**Mus musculus Ly6/PLAUR domain-containing protein 8 (Lypd8)**

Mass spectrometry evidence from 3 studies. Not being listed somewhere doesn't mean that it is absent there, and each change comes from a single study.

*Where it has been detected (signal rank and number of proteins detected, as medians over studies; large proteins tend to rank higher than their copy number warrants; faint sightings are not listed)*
- urine  no. 1100 of 2000 (1 study)

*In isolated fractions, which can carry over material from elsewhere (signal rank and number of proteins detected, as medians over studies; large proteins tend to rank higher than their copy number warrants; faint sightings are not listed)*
- feces, extracellular proteins (Mus musculus with microbial community)  no. 73 of 370 (1 study)

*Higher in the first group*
- C. rodentium-attached vs non-attached cells, wild-type infection at 6 dpi — EpCAM+ colonic epithelial cells sorted from distal colon of C57BL/6 mice — 1.5× (n=3)